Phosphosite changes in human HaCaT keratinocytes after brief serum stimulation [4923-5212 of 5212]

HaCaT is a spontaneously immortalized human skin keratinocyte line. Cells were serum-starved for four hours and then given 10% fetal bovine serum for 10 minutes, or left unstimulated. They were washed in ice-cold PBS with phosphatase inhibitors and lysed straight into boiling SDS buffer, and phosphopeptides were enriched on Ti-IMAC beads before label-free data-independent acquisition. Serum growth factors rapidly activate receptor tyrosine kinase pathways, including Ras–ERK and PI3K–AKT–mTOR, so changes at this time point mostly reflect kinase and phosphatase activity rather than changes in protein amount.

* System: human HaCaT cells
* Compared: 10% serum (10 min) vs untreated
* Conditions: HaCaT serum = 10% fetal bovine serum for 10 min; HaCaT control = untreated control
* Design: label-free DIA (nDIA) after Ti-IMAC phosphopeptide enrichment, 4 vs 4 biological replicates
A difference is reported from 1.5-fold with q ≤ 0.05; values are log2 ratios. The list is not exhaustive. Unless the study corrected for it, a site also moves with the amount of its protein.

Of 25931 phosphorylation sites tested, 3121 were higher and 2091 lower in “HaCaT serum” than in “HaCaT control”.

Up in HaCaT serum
gene_name	site	accession	protein	log2_fold_change	replicates_agreeing
WDFY3	S2278	Q8IZQ1	WD repeat and FYVE domain-containing protein 3	+0.8	4/4
PSMD11	S14	O00231	26S proteasome non-ATPase regulatory subunit 11	+0.8	4/4
MFSD6	S644	Q6ZSS7	Major facilitator superfamily domain-containing protein 6	+0.8	4/4
GSE1	S10	Q14687	Genetic suppressor element 1	+0.8	4/4
C2CD5	S305	Q86YS7	C2 domain-containing protein 5	+0.8	4/4
SPAG9	S594	O60271	C-Jun-amino-terminal kinase-interacting protein 4	+0.8	4/4
PXN	S106	P49023	Paxillin	+0.8	4/4
SLAIN2	S391	Q9P270	SLAIN motif-containing protein 2	+0.8	4/4
ZFYVE16	S815	Q7Z3T8	Zinc finger FYVE domain-containing protein 16	+0.8	4/4
NEDD4L	S448	Q96PU5	E3 ubiquitin-protein ligase NEDD4-like	+0.8	4/4
PHF23	S150	Q9BUL5	PHD finger protein 23	+0.8	4/4
LGALSL	S25	Q3ZCW2	Galectin-related protein	+0.8	4/4
ATL3	S535	Q6DD88	Atlastin-3	+0.8	4/4
KIAA1671	S1760	Q9BY89	Uncharacterized protein KIAA1671	+0.8	4/4
EVI5	S805	O60447	Ecotropic viral integration site 5 protein homolog	+0.8	4/4
CDC42EP3	S89	Q9UKI2	Cdc42 effector protein 3	+0.8	4/4
LAMTOR1	S98	Q6IAA8	Ragulator complex protein LAMTOR1	+0.8	4/4
SORBS3	S606	O60504	Vinexin	+0.8	4/4
NCBP2	S13	P52298	Nuclear cap-binding protein subunit 2	+0.8	4/4
R3HDM1	S111	Q15032	R3H domain-containing protein 1	+0.8	4/4
BAD	S134	Q92934	Bcl2-associated agonist of cell death	+0.8	4/4
DIP2A	T279	Q14689	Disco-interacting protein 2 homolog A	+0.8	4/4
ARAP3	T1348	Q8WWN8	Arf-GAP with Rho-GAP domain, ANK repeat and PH domain-containing protein 3	+0.8	4/4
PRKAB2	S108	O43741	5'-AMP-activated protein kinase subunit beta-2	+0.8	4/4
MTUS2	S1348	Q5JR59	Microtubule-associated tumor suppressor candidate 2	+0.8	4/4
HERC1	S2720	Q15751	Probable E3 ubiquitin-protein ligase HERC1	+0.8	4/4
PDAP1	S176	Q13442	28 kDa heat- and acid-stable phosphoprotein	+0.8	4/4
ZDHHC5	S299	Q9C0B5	Palmitoyltransferase ZDHHC5	+0.8	4/4
PRKD2	S375	Q9BZL6	Serine/threonine-protein kinase D2	+0.8	4/4
KIF11	S1033	P52732	Kinesin-like protein KIF11	+0.8	4/4
SUGT1	T265	Q9Y2Z0	Protein SGT1 homolog	+0.8	4/4
NUMA1	S1853	Q14980	Nuclear mitotic apparatus protein 1	+0.8	4/4
POM121	S393	Q96HA1	Nuclear envelope pore membrane protein POM 121	+0.8	4/4
FOSL2	S83	P15408	Fos-related antigen 2	+0.8	4/4
CEP85	S17	Q6P2H3	Centrosomal protein of 85 kDa	+0.8	4/4
TMEM9	S137	Q9P0T7	Proton-transporting V-type ATPase complex assembly regulator TMEM9	+0.8	4/4
ARL6IP6	S2	Q8N6S5	ADP-ribosylation factor-like protein 6-interacting protein 6	+0.8	4/4
MPZL1	Y241	O95297	Myelin protein zero-like protein 1	+0.8	4/4
GORASP2	S214	Q9H8Y8	Golgi reassembly-stacking protein 2	+0.8	4/4
NDRG2	T20	Q9UN36	Protein NDRG2	+0.8	4/4
AFDN	S1721	P55196	Afadin	+0.8	4/4
ITPR3	S934	Q14573	Inositol 1,4,5-trisphosphate-gated calcium channel ITPR3	+0.8	4/4
KLC2	S589	Q9H0B6	Kinesin light chain 2	+0.8	4/4
POLR1F	S316	Q3B726	DNA-directed RNA polymerase I subunit RPA43	+0.8	4/4
PPP1R18	S432	Q6NYC8	Phostensin	+0.8	4/4
RFX7	T988	Q2KHR2	DNA-binding protein RFX7	+0.8	4/4
SLK	S347	Q9H2G2	STE20-like serine/threonine-protein kinase	+0.8	4/4
LIMA1	S15	Q9UHB6	LIM domain and actin-binding protein 1	+0.8	4/4
SSBP3	T360	Q9BWW4	Single-stranded DNA-binding protein 3	+0.8	4/4
VPS26B	S302	Q4G0F5	Vacuolar protein sorting-associated protein 26B	+0.8	4/4
SNX16	S29	P57768	Sorting nexin-16	+0.8	4/4
AFDN	S1182	P55196	Afadin	+0.8	4/4
GIT1	S592	Q9Y2X7	ARF GTPase-activating protein GIT1	+0.8	4/4
ATG16L1	S269	Q676U5	Autophagy-related protein 16-1	+0.8	4/4
CTTN	S418	Q14247	Src substrate cortactin	+0.8	4/4
RIN1	Y36	Q13671	Ras and Rab interactor 1	+0.8	4/4
PXN	S96	P49023	Paxillin	+0.8	4/4
MAP4K4	S900	O95819	Mitogen-activated protein kinase kinase kinase kinase 4	+0.8	4/4
EPB41L1	T30	Q9H4G0	Band 4.1-like protein 1	+0.8	4/4
AFDN	S1698	P55196	Afadin	+0.8	4/4
TOM1L2	Y192	Q6ZVM7	TOM1-like protein 2	+0.8	4/4
ITGB4	S1604	P16144	Integrin beta-4	+0.8	4/4
REPS1	S482	Q96D71	RalBP1-associated Eps domain-containing protein 1	+0.8	4/4
RTKN	S520	Q9BST9	Rhotekin	+0.8	4/4
ASH1L	S1713	Q9NR48	Histone-lysine N-methyltransferase ASH1L	+0.8	4/4
NUMA1	S1830	Q14980	Nuclear mitotic apparatus protein 1	+0.8	4/4
TRIM28	S473	Q13263	Transcription intermediary factor 1-beta	+0.8	4/4
DIDO1	S650	Q9BTC0	Death-inducer obliterator 1	+0.8	4/4
MIA2	S1130	Q96PC5	Melanoma inhibitory activity protein 2	+0.8	4/4
PKN2	S583	Q16513	Serine/threonine-protein kinase N2	+0.8	4/4
RALGAPA2	S373	Q2PPJ7	Ral GTPase-activating protein subunit alpha-2	+0.8	4/4
NCOA3	S857	Q9Y6Q9	Nuclear receptor coactivator 3	+0.8	4/4
YAP1	T83	P46937	Transcriptional coactivator YAP1	+0.8	4/4
PEX19	S147	P40855	Peroxisomal biogenesis factor 19	+0.8	4/4
PAK1	T212	Q13153	Serine/threonine-protein kinase PAK 1	+0.8	4/4
ADAT1	S227	Q9BUB4	tRNA-specific adenosine deaminase 1	+0.8	4/4
SVIL	S968	O95425	Supervillin	+0.8	4/4
TEX264	S244	Q9Y6I9	Testis-expressed protein 264	+0.8	4/4
CNKSR1	S300	Q969H4	Connector enhancer of kinase suppressor of ras 1	+0.8	4/4
DMXL1	S324	Q9Y485	DmX-like protein 1	+0.8	4/4
STON2	S762	Q8WXE9	Stonin-2	+0.8	4/4
RTKN	S30	Q9BST9	Rhotekin	+0.8	4/4
AKAP13	S2709	Q12802	A-kinase anchor protein 13	+0.8	4/4
CDC26	S42	Q8NHZ8	Anaphase-promoting complex subunit CDC26	+0.8	4/4
ZC3HAV1	S275	Q7Z2W4	Zinc finger CCCH-type antiviral protein 1	+0.8	4/4
SMARCB1	S129	Q12824	SWI/SNF-related matrix-associated actin-dependent regulator of chromatin subfamily B member 1	+0.8	4/4
EPS8L1	S182	Q8TE68	Epidermal growth factor receptor kinase substrate 8-like protein 1	+0.8	4/4
PLEKHM1	S219	Q9Y4G2	Pleckstrin homology domain-containing family M member 1	+0.8	4/4
RB1CC1	S1484	Q8TDY2	RB1-inducible coiled-coil protein 1	+0.8	4/4
TP53BP1	S366	Q12888	TP53-binding protein 1	+0.8	4/4
FAM53B	S118	Q14153	Protein FAM53B	+0.8	4/4
CSNK1D	T347	P48730	Casein kinase I isoform delta	+0.8	4/4
NDE1	S306	Q9NXR1	Nuclear distribution protein nudE homolog 1	+0.8	4/4
EXPH5	T465	Q8NEV8	Exophilin-5	+0.8	4/4
PTPN13	S1516	Q12923	Tyrosine-protein phosphatase non-receptor type 13	+0.8	4/4
RAPH1	T1172	Q70E73	Ras-associated and pleckstrin homology domains-containing protein 1	+0.8	4/4
LAD1	S394	O00515	Ladinin-1	+0.8	4/4
KMT2C	S113	Q8NEZ4	Histone-lysine N-methyltransferase 2C	+0.8	4/4
PTPRK	T860	Q15262	Receptor-type tyrosine-protein phosphatase kappa	+0.8	4/4
AAK1	S637	Q2M2I8	AP2-associated protein kinase 1	+0.8	4/4
NUP98	S612	P52948	Nuclear pore complex protein Nup98-Nup96	+0.8	4/4
RAP1GAP	S441	P47736	Rap1 GTPase-activating protein 1	+0.7	4/4
SYNRG	S580	Q9UMZ2	Synergin gamma	+0.7	4/4
NDC80	S69	O14777	Kinetochore protein NDC80 homolog	+0.7	4/4
XPR1	S668	Q9UBH6	Solute carrier family 53 member 1	+0.7	4/4
LMNA	S652	P02545	Prelamin-A/C	+0.7	4/4
SVIL	S221	O95425	Supervillin	+0.7	4/4
AEBP2	S206	Q6ZN18	Zinc finger protein AEBP2	+0.7	4/4
EPS15L1	S593	Q9UBC2	Epidermal growth factor receptor substrate 15-like 1	+0.7	4/4
TPX2	S654	Q9ULW0	Targeting protein for Xklp2	+0.7	4/4
TJP1	S899	Q07157	Tight junction protein 1	+0.7	4/4
PDE4D	S171	Q08499	3',5'-cyclic-AMP phosphodiesterase 4D	+0.7	4/4
SRRM2	S2272	Q9UQ35	Serine/arginine repetitive matrix protein 2	+0.7	4/4
PKN3	S548	Q6P5Z2	Serine/threonine-protein kinase N3	+0.7	4/4
MARCKS	S101	P29966	Myristoylated alanine-rich C-kinase substrate	+0.7	4/4
SCYL2	S677	Q6P3W7	SCY1-like protein 2	+0.7	4/4
COBLL1	S256	Q53SF7	Cordon-bleu protein-like 1	+0.7	4/4
MAP3K7	S439	O43318	Mitogen-activated protein kinase kinase kinase 7	+0.7	4/4
ZC3H3	S383	Q8IXZ2	Zinc finger CCCH domain-containing protein 3	+0.7	4/4
PHKA2	S1015	P46019	Phosphorylase b kinase regulatory subunit alpha, liver isoform	+0.7	4/4
TNKS1BP1	S429	Q9C0C2	182 kDa tankyrase-1-binding protein	+0.7	4/4
CDK18	S89	Q07002	Cyclin-dependent kinase 18	+0.7	4/4
RPS3	T242	P23396	Small ribosomal subunit protein uS3	+0.7	4/4
CTNND1	T201	O60716	Catenin delta-1	+0.7	4/4
SEC16A	S1964	O15027	Protein transport protein Sec16A	+0.7	4/4
HYCC1	S321	Q9BYI3	Hyccin	+0.7	4/4
ARHGAP29	S499	Q52LW3	Rho GTPase-activating protein 29	+0.7	4/4
AFAP1	S548	Q8N556	Actin filament-associated protein 1	+0.7	4/4
KMT2D	T2240	O14686	Histone-lysine N-methyltransferase 2D	+0.7	4/4
PPL	S949	O60437	Periplakin	+0.7	4/4
CEP170	S466	Q5SW79	Centrosomal protein of 170 kDa	+0.7	4/4
PRPF40A	S34	O75400	Pre-mRNA-processing factor 40 homolog A	+0.7	4/4
SCRIB	S1378	Q14160	Protein scribble homolog	+0.7	4/4
PKP3	S291	Q9Y446	Plakophilin-3	+0.7	4/4
SPAG9	T226	O60271	C-Jun-amino-terminal kinase-interacting protein 4	+0.7	4/4
ATF1	S198	P18846	Cyclic AMP-dependent transcription factor ATF-1	+0.7	4/4
DCAF12	S15	Q5T6F0	DDB1- and CUL4-associated factor 12	+0.7	4/4
PLEKHM1	S435	Q9Y4G2	Pleckstrin homology domain-containing family M member 1	+0.7	4/4
OCLN	S369	Q16625	Occludin	+0.7	4/4
MRTFB	S211	Q9ULH7	Myocardin-related transcription factor B	+0.7	4/4
RAB3IL1	S168	Q8TBN0	Guanine nucleotide exchange factor for Rab-3A	+0.7	4/4
KMT2A	T3028	Q03164	Histone-lysine N-methyltransferase 2A	+0.7	4/4
NRDC	S94	O43847	Nardilysin	+0.7	4/4
RALGPS2	S343	Q86X27	Ras-specific guanine nucleotide-releasing factor RalGPS2	+0.7	4/4
PPP1R12A	S910	O14974	Protein phosphatase 1 regulatory subunit 12A	+0.7	4/4
UBE3B	S419	Q7Z3V4	Ubiquitin-protein ligase E3B	+0.7	4/4
PALM2AKAP2	S951	Q9Y2D5	PALM2-AKAP2 fusion protein	+0.7	4/4
PEX19	S66	P40855	Peroxisomal biogenesis factor 19	+0.7	4/4
TACC3	S71	Q9Y6A5	Transforming acidic coiled-coil-containing protein 3	+0.7	4/4
SCD	T199	O00767	Stearoyl-CoA desaturase	+0.7	4/4
MINK1	S674	Q8N4C8	Misshapen-like kinase 1	+0.7	4/4
TOM1L2	Y404	Q6ZVM7	TOM1-like protein 2	+0.7	4/4
TBC1D4	S341	O60343	TBC1 domain family member 4	+0.7	4/4
MAPKAPK2	S9	P49137	MAP kinase-activated protein kinase 2	+0.7	4/4
MAP4K4	T181	O95819	Mitogen-activated protein kinase kinase kinase kinase 4	+0.7	4/4
RESF1	S1708	Q9HCM1	Retroelement silencing factor 1	+0.7	4/4
COBL	S574	O75128	Protein cordon-bleu	+0.7	4/4
RALGAPA1	S773	Q6GYQ0	Ral GTPase-activating protein subunit alpha-1	+0.7	4/4
RPRD2	S965	Q5VT52	Regulation of nuclear pre-mRNA domain-containing protein 2	+0.7	4/4
AHNAK	S5393	Q09666	Neuroblast differentiation-associated protein AHNAK	+0.7	4/4
BICDL2	S36	A1A5D9	BICD family-like cargo adapter 2	+0.7	4/4
ARHGAP21	S1742	Q5T5U3	Rho GTPase-activating protein 21	+0.7	4/4
ARHGAP23	S610	Q9P227	Rho GTPase-activating protein 23	+0.7	4/4
LRRC8A	S217	Q8IWT6	Volume-regulated anion channel subunit LRRC8A	+0.7	4/4
REPS1	S272	Q96D71	RalBP1-associated Eps domain-containing protein 1	+0.7	4/4
MAP2K2	T394	P36507	Dual specificity mitogen-activated protein kinase kinase 2	+0.7	4/4
CNKSR1	S314	Q969H4	Connector enhancer of kinase suppressor of ras 1	+0.7	4/4
PPFIA1	T1159	Q13136	Liprin-alpha-1	+0.7	4/4
DUOX1	S634	Q9NRD9	Dual oxidase 1	+0.7	4/4
PIK3C2A	S259	O00443	Phosphatidylinositol 4-phosphate 3-kinase C2 domain-containing subunit alpha	+0.7	4/4
PKP2	Y626	Q99959	Plakophilin-2	+0.7	4/4
NHSL3	S161	Q9P206	NHS-like protein 3	+0.7	4/4
ZNF462	S1090	Q96JM2	Zinc finger protein 462	+0.7	4/4
DNMBP	S1379	Q6XZF7	Dynamin-binding protein	+0.7	4/4
WASF2	S308	Q9Y6W5	Actin-binding protein WASF2	+0.7	4/4
ZFR	S1054	Q96KR1	Zinc finger RNA-binding protein	+0.7	4/4
KIDINS220	S885	Q9ULH0	Kinase D-interacting substrate of 220 kDa	+0.7	4/4
SEC16A	T2054	O15027	Protein transport protein Sec16A	+0.7	4/4
TEAD3	S148	Q99594	Transcriptional enhancer factor TEF-5	+0.7	4/4
GRIP1	T972	Q9Y3R0	Glutamate receptor-interacting protein 1	+0.7	4/4
RITA1	S248	Q96K30	RBPJ-interacting and tubulin-associated protein 1	+0.7	4/4
DHX29	S27	Q7Z478	ATP-dependent RNA helicase DHX29	+0.7	4/4
PPP1R13L	T341	Q8WUF5	RelA-associated inhibitor	+0.7	4/4
HOXC12	S192	P31275	Homeobox protein Hox-C12	+0.7	4/4
CASKIN2	S396	Q8WXE0	Caskin-2	+0.7	4/4
ZC3HAV1	S284	Q7Z2W4	Zinc finger CCCH-type antiviral protein 1	+0.7	4/4
TOM1L1	S321	O75674	TOM1-like protein 1	+0.7	4/4
AJUBA	S119	Q96IF1	LIM domain-containing protein ajuba	+0.7	4/4
ARID1A	S1604	O14497	AT-rich interactive domain-containing protein 1A	+0.7	4/4
VAPB	S204	O95292	Vesicle-associated membrane protein-associated protein B/C	+0.7	4/4
POU2F1	S370	P14859	POU domain, class 2, transcription factor 1	+0.7	4/4
HNRNPU	S59	Q00839	Heterogeneous nuclear ribonucleoprotein U	+0.7	4/4
GAPVD1	S566	Q14C86	GTPase-activating protein and VPS9 domain-containing protein 1	+0.7	4/4
TOR4A	T89	Q9NXH8	Torsin-4A	+0.7	4/4
MON2	T1187	Q7Z3U7	Protein MON2 homolog	+0.7	4/4
VCL	S579	P18206	Vinculin	+0.7	4/4
SP1	S7	P08047	Transcription factor Sp1	+0.7	4/4
CYB561	S236	P49447	Transmembrane ascorbate-dependent reductase CYB561	+0.7	4/4
MARK2	S40	Q7KZI7	Serine/threonine-protein kinase MARK2	+0.7	4/4
CNNM4	S664	Q6P4Q7	Metal transporter CNNM4	+0.7	4/4
PRR5	S254	P85299	Proline-rich protein 5	+0.7	4/4
TNS3	S776	Q68CZ2	Tensin-3	+0.7	4/4
RALGPS2	S422	Q86X27	Ras-specific guanine nucleotide-releasing factor RalGPS2	+0.7	4/4
NHSL1	S1233	Q5SYE7	NHS-like protein 1	+0.7	4/4
PIMREG	S16	Q9BSJ6	Protein PIMREG	+0.7	4/4
PXN	Y118	P49023	Paxillin	+0.7	4/4
ARHGAP23	S611	Q9P227	Rho GTPase-activating protein 23	+0.7	4/4
RBMX2	S272	Q9Y388	RNA-binding motif protein, X-linked 2	+0.7	4/4
RACGAP1	S203	Q9H0H5	Rac GTPase-activating protein 1	+0.7	4/4
MCTP2	S49	Q6DN12	Multiple C2 and transmembrane domain-containing protein 2	+0.7	4/4
UNC5B	S528	Q8IZJ1	Netrin receptor UNC5B	+0.7	4/4
MOB1B	T35	Q7L9L4	MOB kinase activator 1B	+0.7	4/4
FHOD1	S523	Q9Y613	FH1/FH2 domain-containing protein 1	+0.7	4/4
PYGL	S430	P06737	Glycogen phosphorylase, liver form	+0.6	4/4
GRAMD2B	S72	Q96HH9	GRAM domain-containing protein 2B	+0.6	4/4
MICAL3	S1156	Q7RTP6	[F-actin]-monooxygenase MICAL3	+0.6	4/4
ANK3	S4298	Q12955	Ankyrin-3	+0.6	4/4
SH3BP5L	S30	Q7L8J4	SH3 domain-binding protein 5-like	+0.6	4/4
HID1	S593	Q8IV36	Protein HID1	+0.6	4/4
ARK2N	S66	Q96B23	Protein ARK2N	+0.6	4/4
SREBF1	S117	P36956	Sterol regulatory element-binding protein 1	+0.6	4/4
ARHGEF40	S401	Q8TER5	Rho guanine nucleotide exchange factor 40	+0.6	4/4
GORASP2	T433	Q9H8Y8	Golgi reassembly-stacking protein 2	+0.6	4/4
XRN2	T439	Q9H0D6	5'-3' exoribonuclease 2	+0.6	4/4
RFX7	S1225	Q2KHR2	DNA-binding protein RFX7	+0.6	4/4
BAIAP2	T340	Q9UQB8	BAR/IMD domain-containing adapter protein 2	+0.6	4/4
CDK16	S153	Q00536	Cyclin-dependent kinase 16	+0.6	4/4
MAPK14	Y182	Q16539	Mitogen-activated protein kinase 14	+0.6	4/4
ZYX	S344	Q15942	Zyxin	+0.6	4/4
OGFR	S645	Q9NZT2	Opioid growth factor receptor	+0.6	4/4
OGFR	S585	Q9NZT2	Opioid growth factor receptor	+0.6	4/4
AHNAK	T5824	Q09666	Neuroblast differentiation-associated protein AHNAK	+0.6	4/4
NOP2	T603	P46087	28S rRNA (cytosine(4447)-C(5))-methyltransferase	+0.6	4/4
NUP98	T670	P52948	Nuclear pore complex protein Nup98-Nup96	+0.6	4/4
BCAR1	Y128	P56945	Breast cancer anti-estrogen resistance protein 1	+0.6	4/4
RPL24	T83	P83731	Large ribosomal subunit protein eL24	+0.6	4/4
ANO1	T9	Q5XXA6	Anoctamin-1	+0.6	4/4
ARRDC1	S292	Q8N5I2	Arrestin domain-containing protein 1	+0.6	4/4
TNKS1BP1	S1008	Q9C0C2	182 kDa tankyrase-1-binding protein	+0.6	4/4
AHNAK	S4614	Q09666	Neuroblast differentiation-associated protein AHNAK	+0.6	4/4
PI4KB	S511	Q9UBF8	Phosphatidylinositol 4-kinase beta	+0.6	4/4
SLC25A46	T45	Q96AG3	Mitochondrial outer membrane protein SLC25A46	+0.6	4/4
RPTOR	S722	Q8N122	Regulatory-associated protein of mTOR	+0.6	4/4
ARHGEF11	S271	O15085	Rho guanine nucleotide exchange factor 11	+0.6	4/4
PAK6	T99	Q9NQU5	Serine/threonine-protein kinase PAK 6	+0.6	4/4
SMARCC2	T548	Q8TAQ2	SWI/SNF complex subunit SMARCC2	+0.6	4/4
CEP170B	S1179	Q9Y4F5	Centrosomal protein of 170 kDa protein B	+0.6	4/4
SLAIN2	S234	Q9P270	SLAIN motif-containing protein 2	+0.6	4/4
IRF2BP2	S131	Q7Z5L9	Interferon regulatory factor 2-binding protein 2	+0.6	4/4
EPPK1	T1543	P58107	Epiplakin	+0.6	4/4
RAVER1	T463	Q8IY67	Ribonucleoprotein PTB-binding 1	+0.6	4/4
DMAP1	T409	Q9NPF5	DNA methyltransferase 1-associated protein 1	+0.6	4/4
TBC1D22B	S116	Q9NU19	TBC1 domain family member 22B	+0.6	4/4
ATF2	S266	P15336	Cyclic AMP-dependent transcription factor ATF-2	+0.6	4/4
ASF1A	S166	Q9Y294	Histone chaperone ASF1A	+0.6	4/4
FBH1	S124	Q8NFZ0	F-box DNA helicase 1	+0.6	4/4
TSC2	S939	P49815	Tuberin	+0.6	4/4
PRAG1	S826	Q86YV5	Inactive tyrosine-protein kinase PRAG1	+0.6	4/4
WEE1	S642	P30291	Wee1-like protein kinase	+0.6	4/4
PLEC	S4382	Q15149	Plectin	+0.6	4/4
AFTPH	T617	Q6ULP2	Aftiphilin	+0.6	4/4
RBM10	S531	P98175	RNA-binding protein 10	+0.6	4/4
PRKD3	S213	O94806	Serine/threonine-protein kinase D3	+0.6	4/4
GTF3C1	S751	Q12789	General transcription factor 3C polypeptide 1	+0.6	4/4
ZC3H13	S211	Q5T200	Zinc finger CCCH domain-containing protein 13	+0.6	4/4
ZNF704	S97	Q6ZNC4	Zinc finger protein 704	+0.6	4/4
ARHGAP5	S968	Q13017	Rho GTPase-activating protein 5	+0.6	4/4
PIGB	S39	Q92521	GPI alpha-1,2-mannosyltransferase 3	+0.6	4/4
DMXL1	S1908	Q9Y485	DmX-like protein 1	+0.6	4/4
CRYBG1	S892	Q9Y4K1	Beta/gamma crystallin domain-containing protein 1	+0.6	4/4
ASAP2	S722	O43150	Arf-GAP with SH3 domain, ANK repeat and PH domain-containing protein 2	+0.6	4/4
SIPA1	S55	Q96FS4	Signal-induced proliferation-associated protein 1	+0.6	4/4
COL17A1	S118	Q9UMD9	Collagen alpha-1(XVII) chain	+0.6	4/4
CRTC2	S613	Q53ET0	CREB-regulated transcription coactivator 2	+0.6	4/4
MAP3K2	S153	Q9Y2U5	Mitogen-activated protein kinase kinase kinase 2	+0.6	4/4
STRN3	T171	Q13033	Striatin-3	+0.6	4/4
NBN	S343	O60934	Nibrin	+0.6	4/4
DMD	S3623	P11532	Dystrophin	+0.6	4/4
PALS1	Y243	Q8N3R9	Protein PALS1	+0.6	4/4
TBC1D10B	S687	Q4KMP7	TBC1 domain family member 10B	+0.6	4/4
KIF13A	S1287	Q9H1H9	Kinesin-like protein KIF13A	+0.6	4/4
DEPDC5	S579	O75140	GATOR1 complex protein DEPDC5	+0.6	4/4
RIF1	S1688	Q5UIP0	Telomere-associated protein RIF1	+0.6	4/4
SCAP	S822	Q12770	Sterol regulatory element-binding protein cleavage-activating protein	+0.6	4/4
PPP1R13L	S187	Q8WUF5	RelA-associated inhibitor	+0.6	4/4
GAS2L1	S316	Q99501	GAS2-like protein 1	+0.6	4/4
MAP4	S636	P27816	Microtubule-associated protein 4	+0.6	4/4
RALGAPB	S720	Q86X10	Ral GTPase-activating protein subunit beta	+0.6	4/4
DIP2B	S100	Q9P265	Disco-interacting protein 2 homolog B	+0.6	4/4
RIF1	S1873	Q5UIP0	Telomere-associated protein RIF1	+0.6	4/4